Danio rerio txn2 – Thioredoxin, mitochondrial [Q6P131]

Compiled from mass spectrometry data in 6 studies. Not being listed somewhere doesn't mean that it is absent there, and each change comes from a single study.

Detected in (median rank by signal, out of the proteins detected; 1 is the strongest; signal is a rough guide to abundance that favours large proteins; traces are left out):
ventricle [rank 670 of 5000 (1 study)]
atrium [rank 800 of 5300 (1 study)]
endothelial cells [rank 810 of 2000 (1 study)]
larval trunk [rank 2200 of 5700 (1 study)]
PAC2 cells [rank 2700 of 6400 (1 study)]
liver [rank 2500 of 5200 (1 study)]
embryo [rank 2300 of 3800 (1 study)]